Chlorocebus sabaeus GMEB2 (Glucocorticoid modulatory element binding protein 2)

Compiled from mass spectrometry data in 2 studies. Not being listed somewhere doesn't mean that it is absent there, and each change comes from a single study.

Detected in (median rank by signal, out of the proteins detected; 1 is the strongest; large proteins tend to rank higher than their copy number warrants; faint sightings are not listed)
COS-7 cells — no. 4300 of 7900 (1 study)
Vero E6 cells (Chlorocebus sabaeus with Severe acute respiratory syndrome coronavirus 2) — no. 4100 of 6100 (1 study)
Vero E6 cells — no. 4100 of 6100 (1 study)